# 5574458 – Uncharacterized protein in Aedes aegypti

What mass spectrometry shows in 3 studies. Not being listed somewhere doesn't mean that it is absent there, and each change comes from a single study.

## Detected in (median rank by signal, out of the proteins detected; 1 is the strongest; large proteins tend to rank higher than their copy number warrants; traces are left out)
- midgut; no. 19 of 2900 (1 study)
- Aag-2 cells; no. 66 of 1400 (1 study)
- Aag-2 cells (Aedes aegypti with Chikungunya virus); no. 72 of 1300 (1 study)
- larva; no. 230 of 860 (1 study)
- adult female; no. 180 of 450 (1 study)